PDK3 [Pyruvate dehydrogenase (acetyl-transferring)] kinase isozyme 3, mitochondrial in Homo sapiens (entries 1 to 246 of 493)

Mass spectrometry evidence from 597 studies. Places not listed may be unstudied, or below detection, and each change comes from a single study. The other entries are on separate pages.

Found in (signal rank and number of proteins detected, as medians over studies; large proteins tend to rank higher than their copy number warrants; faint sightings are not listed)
- sensorimotor cortex [no. 320 of 3200 (1 study)]
- middle temporal gyrus [no. 340 of 3200 (1 study)]
- endothelial colony forming cells [no. 740 of 8300 (1 study)]
- kidney endothelial cells [no. 930 of 8500 (1 study)]
- lung endothelial cells [no. 990 of 8500 (1 study)]
- prefrontal cortex [no. 1000 of 8500 (1 study)]
- temporal cortex [no. 800 of 4800 (2 studies, 710 to 890)]
- temporal artery [no. 750 of 4200 (1 study)]
- brain endothelial cells [no. 1100 of 8500 (1 study)]
- occipital artery [no. 780 of 4200 (1 study)]
- aortic endothelial cells [no. 1200 of 8600 (1 study)]
- induced hepatocytes [no. 950 of 5900 (1 study)]
- sputum [no. 640 of 2600 (1 study)]
- liver endothelial cells [no. 1200 of 8400 (1 study)]
- LM3 cells [no. 970 of 5300 (1 study)]
- bronchoalveolar lavage fluid [no. 920 of 4600 (1 study)]
- KCNR cells [no. 1300 of 8700 (1 study)]
- CD4+ CAR-T cells [no. 1000 of 5100 (1 study)]
- QBI-293 cells [no. 1200 of 7000 (1 study)]
- Caco-2 cells [no. 1200 of 6000 (2 studies, 720 to 1600)]
- cerebral cortex [no. 1100 of 5500 (5 studies, 910 to 1800)]
- breast tumor [no. 1200 of 5700 (2 studies, 1000 to 1500)]
- cardiac endothelial cells [no. 1500 of 8400 (1 study)]
- hippocampal graft (Homo sapiens with Mus musculus) [no. 1500 of 7600 (1 study)]
- heart left ventricle [no. 1400 of 6800 (2 studies, 1200 to 1600)]
- blood outgrowth endothelial cells [no. 1600 of 8300 (1 study)]
- skin tumor [no. 1500 of 6500 (1 study)]
- HEK293A cells [no. 1300 of 4400 (1 study)]
- iPS cells [no. 1100 of 3400 (5 studies, 1100 to 5600)]
- intestinal organoid monolayers (Homo sapiens with microbial community) [no. 1500 of 6300 (1 study)]
- jejunal enterocytes [no. 1500 of 6200 (1 study)]
- pancreatic neuroendocrine neoplasm [no. 1700 of 7000 (1 study)]
- peripheral blood mononuclear cells [no. 1600 of 5900 (5 studies, 1200 to 3200)]
- cardiac microtissue [no. 1200 of 3300 (1 study)]
- NCI-H660 cells [no. 2000 of 9500 (1 study)]
- brain organoids (Homo sapiens with Oropouche virus) [no. 1500 of 5200 (1 study)]
- pancreatic islets [no. 1600 of 5800 (2 studies, 1500 to 1700)]
- colon organoids [no. 1800 of 7500 (1 study)]
- myocardium [no. 1700 of 6000 (1 study)]
- intestinal epithelial cell monolayers [no. 1600 of 5500 (1 study)]
- nasal mucosa [no. 1400 of 4000 (1 study)]
- MDA-MB-231-LM2 cells [no. 1600 of 5600 (1 study)]
- jejunal mucosa [no. 1800 of 6400 (1 study)]
- proximal tubular epithelial cells [no. 1800 of 6400 (1 study)]
- Mast97 cells [no. 2100 of 8700 (1 study)]
- Huh7 cells (Homo sapiens with MERS coronavirus) [no. 1800 of 6900 (1 study)]
- entorhinal cortex [no. 1600 of 4800 (1 study)]
- embryoid bodies [no. 2200 of 9500 (1 study)]
- iPSC-derived midbrain dopaminergic neurons [no. 1900 of 6800 (2 studies, 1200 to 2500)]
- induced pluripotent stem cells [no. 2000 of 7700 (15 studies, middle half 1600 to 3100)]
- embryonic stem cells [no. 1900 of 7200 (5 studies, 870 to 2600)]
- right atrium [no. 1700 of 5200 (2 studies, 1400 to 1900)]
- articular chondrocytes [no. 1900 of 7200 (1 study)]
- iPSC-derived cardiomyocytes [no. 2100 of 8500 (2 studies, 1800 to 2500)]
- white matter [no. 1600 of 4700 (2 studies)]
- stem cell-derived islets [no. 1600 of 4700 (1 study)]
- B cells [no. 1700 of 4900 (2 studies, 1400 to 1900)]
- valve interstitial cells [no. 2100 of 7600 (1 study)]
- sperm [no. 1700 of 5000 (5 studies, 1300 to 2300)]
- perirhinal cortex [no. 1700 of 4900 (1 study)]
- OMM2.3 cells [no. 1400 of 3300 (1 study)]
- MAST109 cells [no. 2300 of 8700 (1 study)]
- kidney tubulointerstitium [no. 2000 of 6800 (1 study)]
- craniopharyngioma [no. 1500 of 3600 (1 study)]
- BT-549 cells [no. 2100 of 7000 (3 studies, 1600 to 3200)]
- iPSC-derived astrocytes [no. 1900 of 6000 (2 studies, 1100 to 2800)]
- midbrain organoids [no. 2000 of 6300 (1 study)]
- CD4+ T cells [no. 2200 of 7700 (2 studies, 1500 to 2900)]
- substantia nigra [no. 1800 of 5000 (2 studies, 1300 to 2200)]
- MDA-MB-468 cells [no. 2000 of 6200 (4 studies, 930 to 3600)]
- stem cell-derived cerebral organoids [no. 1900 of 5600 (1 study)]
- memory T cells [no. 1900 of 5500 (1 study)]
- brainstem [no. 1600 of 4000 (1 study)]
- liver metastasis [no. 2100 of 7000 (1 study)]
- SK-BR-3 cells [no. 1900 of 5600 (1 study)]
- left atrium [no. 1900 of 5300 (1 study)]
- PSN1 cells [no. 2500 of 8900 (1 study)]
- induced neurons [no. 2300 of 7600 (3 studies, 1800 to 4600)]
- dentate gyrus [no. 1900 of 4900 (1 study)]
- prostate cancer organoids [no. 2300 of 7100 (1 study)]
- parietal cortex [no. 1600 of 3700 (1 study)]
- hippocampus [no. 1700 of 4200 (3 studies, 1300 to 1900)]
- enteroids [no. 2200 of 6300 (1 study)]
- melanoma [no. 2100 of 6100 (2 studies, 1700 to 2500)]
- kidney cortex [no. 1900 of 4600 (2 studies, 1700 to 2000)]
- 22Rv1 cells [no. 2200 of 6300 (2 studies, 1400 to 2900)]
- naive T cells [no. 2000 of 5400 (1 study)]
- frontal cortex [no. 1700 of 3900 (4 studies, 1400 to 2200)]
- BT-20 cells [no. 2500 of 8100 (1 study)]
- CA1 region of hippocampus [no. 2000 of 5300 (1 study)]
- Ramos cells [no. 2300 of 6700 (2 studies, 1200 to 3400)]
- iPSC-derived retinal pigment epithelium [no. 2400 of 7600 (1 study)]
- brain [no. 1900 of 4500 (4 studies, 1400 to 3800)]
- left ventricle [no. 2000 of 5000 (5 studies, 990 to 2500)]
- intestine [no. 1400 of 2600 (1 study)]
- interventricular septum [no. 2100 of 5400 (1 study)]
- colorectal cancer organoid cells [no. 1900 of 4700 (2 studies, 1700 to 2100)]
- transplanted colon organoids [no. 1900 of 4700 (1 study)]
- kidney [no. 1800 of 4200 (4 studies, 1100 to 2100)]
- cervical squamous cell carcinoma cells [no. 2300 of 6300 (1 study)]
- SK-MEL-28 cells [no. 2400 of 7000 (2 studies, 1900 to 2900)]
- chronic lymphocytic leukemia cells [no. 1800 of 4000 (2 studies, 1200 to 2500)]
- HUVEC-CS cells [no. 2200 of 5900 (1 study)]
- lung adenocarcinoma cells [no. 2400 of 7100 (2 studies, 1800 to 3100)]
- HCT-15 cells [no. 2100 of 5400 (1 study)]
- heart [no. 1900 of 4200 (3 studies, 850 to 2600)]
- high-grade glioma [no. 2000 of 4600 (1 study)]
- PC-3 cells [no. 2500 of 7200 (4 studies, 1300 to 3400)]
- premotor cortex [no. 1800 of 3700 (1 study)]
- retinal pigment epithelium [no. 2500 of 7100 (1 study)]
- BT-474 cells [no. 2300 of 5800 (4 studies, 410 to 3600)]
- exocrine pancreas [no. 2300 of 5800 (2 studies, 1900 to 2600)]
- leukemic stem/progenitor cells [no. 2600 of 7800 (1 study)]
- synovial fibroblasts [no. 2300 of 6000 (1 study)]
- LNCaP cells [no. 2300 of 6100 (6 studies, 780 to 4300)]
- KM12 cells [no. 2200 of 5500 (2 studies)]
- KYSE-270 cells [no. 2700 of 8300 (1 study)]
- Huh7 cells (Homo sapiens with SARS coronavirus) [no. 2400 of 6500 (1 study)]
- mobilized peripheral blood CD34+ cells [no. 2800 of 8300 (1 study)]
- motor cortex [no. 1700 of 3000 (1 study)]
- 293T cells (Homo sapiens with Severe acute respiratory syndrome coronavirus 2) [no. 2600 of 7600 (1 study)]
- HEK293 cells [no. 2500 of 7000 (34 studies, middle half 1800 to 3200)]
- pluripotent stem cells [no. 2300 of 5600 (1 study)]
- ARPE-19 cells [no. 2800 of 8300 (1 study)]
- skeletal muscle [no. 2200 of 5100 (1 study)]
- blood neutrophils [no. 1900 of 4000 (7 studies, 1000 to 2400)]
- peripheral blood AML blasts [no. 2300 of 5500 (1 study)]
- 293T cells [no. 2700 of 7600 (1 study)]
- glioblastoma stem cells [no. 1500 of 2500 (1 study)]
- C-28/I2 cells [no. 1900 of 3800 (1 study)]
- SW1463 cells [no. 2900 of 8600 (1 study)]
- vertebra bone marrow [no. 2300 of 5400 (1 study)]
- Flp-In T-REx 293 cells [no. 2800 of 8300 (1 study)]
- GP2d cells [no. 2400 of 6200 (1 study)]
- skull [no. 2200 of 5100 (1 study)]
- patient-derived tumoroids [no. 2500 of 6600 (1 study)]
- granulosa cells [no. 2300 of 5200 (2 studies, 2200 to 2300)]
- astrocytes (Homo sapiens with Human immunodeficiency virus 1 with Severe acute respiratory syndrome coronavirus 2) [no. 2300 of 5600 (1 study)]
- colon submucosa/wall [no. 1700 of 3000 (1 study)]
- colon goblet cells [no. 2600 of 6800 (1 study)]
- colorectal adenoma [no. 2300 of 5200 (2 studies)]
- MFM223 and MDA-MB-231 cells [no. 2600 of 6900 (1 study)]
- Huh7 cells (Homo sapiens with Severe acute respiratory syndrome coronavirus 2) [no. 2800 of 7600 (1 study)]
- COR-L24 cells [no. 2900 of 8500 (1 study)]
- platelets [no. 1900 of 3500 (3 studies, 820 to 2200)]
- neutrophils [no. 1800 of 3200 (3 studies, 1700 to 1900)]
- LP-1 cells [no. 2900 of 8100 (1 study)]
- H441 cells [no. 2800 of 7600 (3 studies, 1100 to 3500)]
- cartilage chondrocytes [no. 1800 of 3100 (1 study)]
- jejunal enteroids [no. 2700 of 6700 (1 study)]
- pancreatic β-like cell spheroids [no. 1600 of 2400 (1 study)]
- Purkinje cells [no. 1900 of 3400 (1 study)]
- thoracic aorta [no. 2700 of 6800 (1 study)]
- CD4+CCR6+ T cells [no. 2300 of 5000 (1 study)]
- LNCaP AI cells [no. 2700 of 6700 (1 study)]
- testis [no. 2000 of 3900 (2 studies, 970 to 3100)]
- neural progenitor cells [no. 2800 of 7300 (3 studies, 2000 to 4500)]
- MCF-7 cells [no. 2700 of 6700 (16 studies, middle half 2200 to 3300)]
- iPSC-derived neurons [no. 2900 of 7500 (4 studies, 1600 to 4200)]
- colorectal tumor [no. 2600 of 6100 (3 studies, 2200 to 3800)]
- U251 cells [no. 2700 of 6600 (2 studies, 2500 to 2900)]
- iPSC-derived microglia [no. 2700 of 6700 (2 studies, 2500 to 2900)]
- LS180 cells [no. 3500 of 11000 (1 study)]
- SEM cells [no. 3000 of 8100 (1 study)]
- bone marrow plasma cells [no. 2600 of 5900 (1 study)]
- right atrial appendage [no. 2100 of 3900 (1 study)]
- T-ALL cells [no. 2900 of 7500 (1 study)]
- OMM2.5 cells [no. 1900 of 3400 (1 study)]
- prostate cancer cells [no. 3300 of 9600 (1 study)]
- SU-DIPGXIII cells [no. 1700 of 2600 (1 study)]
- carotid atherosclerotic plaque [no. 2300 of 4400 (1 study)]
- telencephalic organoids [no. 2600 of 5900 (1 study)]
- dorsolateral prefrontal cortex [no. 1800 of 2800 (1 study)]
- KM12SM cells [no. 2800 of 6700 (1 study)]
- peripheral blood leukocytes [no. 2200 of 4100 (1 study)]
- iPSC-derived cardiomyocyte differentiation culture [no. 2300 of 4400 (1 study)]
- low-density neutrophils [no. 1900 of 3100 (1 study)]
- pelvis bone marrow [no. 2500 of 5500 (1 study)]
- HEK293 Flp-In cells [no. 3200 of 8400 (1 study)]
- astrocytes (Homo sapiens with Severe acute respiratory syndrome coronavirus 2) [no. 2600 of 5600 (1 study)]
- bile duct [no. 2300 of 4600 (1 study)]
- hepatocytes [no. 2400 of 4800 (4 studies, 1400 to 3100)]
- CD8+ CAR-T cells [no. 2800 of 6400 (1 study)]
- AML cells [no. 2700 of 6000 (3 studies, 2100 to 3100)]
- HEK293T cells (Homo sapiens with Severe acute respiratory syndrome coronavirus 2) [no. 2500 of 5200 (1 study)]
- iPSC-derived cardioids [no. 2400 of 4600 (1 study)]
- CD3+ T cells [no. 1900 of 3100 (1 study)]
- breast [no. 2800 of 6600 (2 studies, 1900 to 3800)]
- N/TERT-1 keratinocytes [no. 2900 of 6900 (1 study)]
- pancreas [no. 2800 of 6200 (3 studies, 1900 to 4100)]
- prostate tumor orthograft (Homo sapiens with Mus musculus) [no. 1900 of 3000 (1 study)]
- U1 cells (Homo sapiens with Human immunodeficiency virus 1) [no. 2800 of 6400 (1 study)]
- induced regulatory T cells [no. 2100 of 3500 (1 study)]
- pelvis [no. 2600 of 5400 (1 study)]
- Burkitt lymphoma tumor [no. 2500 of 4900 (1 study)]
- T-REx-293 cells [no. 3000 of 7100 (2 studies, 2700 to 3300)]
- glioma stem cells [no. 3000 of 7000 (3 studies, 1900 to 6000)]
- peripheral blood leukemia cells [no. 2700 of 5600 (3 studies, 2600 to 3100)]
- kidney tubules [no. 2500 of 5000 (1 study)]
- left ventricle myocardium [no. 1900 of 2800 (1 study)]
- T47D cells [no. 2700 of 5600 (3 studies, 1800 to 3000)]
- germinal vesicle oocytes [no. 2800 of 6000 (1 study)]
- lymphoblastoid cells [no. 2200 of 3600 (2 studies, 1700 to 2700)]
- UPMM3 cells [no. 2100 of 3200 (1 study)]
- microglia [no. 3100 of 7200 (1 study)]
- K029A cells [no. 3000 of 6600 (1 study)]
- vertebra [no. 2800 of 5700 (1 study)]
- rectal cancer [no. 2300 of 4000 (1 study)]
- lung tumor [no. 3000 of 6600 (3 studies, 2800 to 3200)]
- olfactory bulb [no. 2100 of 3300 (1 study)]
- exocrine pancreas parenchyma [no. 2800 of 5900 (1 study)]
- LS1034 cells [no. 3300 of 7900 (1 study)]
- SK-OV-3 cells [no. 2300 of 3900 (2 studies, 1600 to 3000)]
- 2-cell embryo [no. 2900 of 6100 (1 study)]
- KM12C cells [no. 3100 of 6800 (1 study)]
- iPSC-derived macrophages [no. 3200 of 7200 (2 studies, 1900 to 4500)]
- conventional CD4+ T cells [no. 2100 of 3000 (1 study)]
- KM12L4a cells [no. 2800 of 5600 (1 study)]
- HMy2.C1R cells [no. 3300 of 7700 (1 study)]
- U937 cells [no. 3200 of 6800 (2 studies, 3000 to 3300)]
- HAP1 cells [no. 3200 of 7100 (10 studies, middle half 2600 to 3800)]
- OPM-2 cells [no. 3500 of 8100 (1 study)]
- HEK293T cells [no. 3100 of 6700 (24 studies, middle half 2500 to 3700)]
- femoral artery [no. 2300 of 3600 (1 study)]
- MDA-MB-415 cells [no. 2500 of 4000 (1 study)]
- oral squamous cell carcinoma [no. 2600 of 4600 (1 study)]
- paraganglioma [no. 2300 of 3500 (1 study)]
- lung [no. 3300 of 7300 (4 studies, 2600 to 4900)]
- EBC-1 cells [no. 3300 of 7100 (1 study)]
- MCF7-TR cells [no. 2200 of 3100 (1 study)]
- pancreatic tumor [no. 3600 of 8200 (2 studies, 2700 to 4400)]
- HUVEC [no. 3700 of 8900 (2 studies, 1300 to 6100)]
- WM239A cells [no. 3300 of 7200 (1 study)]
- neural stem cells [no. 3600 of 8400 (2 studies, 3000 to 4300)]
- astrocytes [no. 2900 of 5600 (1 study)]
- lymphoma cell lines [no. 3800 of 9100 (1 study)]
- colon [no. 2600 of 4400 (3 studies, 1200 to 3000)]
- intermediate monocytes [no. 2500 of 4100 (1 study)]
- mammary xenograft tumor (Homo sapiens with Mus musculus) [no. 3600 of 8100 (1 study)]
- H9 embryonic stem cells [no. 2700 of 4600 (1 study)]
- diffuse intrinsic pontine glioma cells [no. 2300 of 3300 (1 study)]
- colon mucosa [no. 2700 of 4600 (2 studies, 2600 to 2800)]
- cerebellum [no. 2400 of 3700 (2 studies, 2400 to 2500)]
- monocyte-derived mature dendritic cells (Homo sapiens with Human alphaherpesvirus 1) [no. 2500 of 3900 (1 study)]
- activated CD4+ T cells [no. 2400 of 3400 (1 study)]
- kidney tubular epithelial cells [no. 3900 of 9200 (1 study)]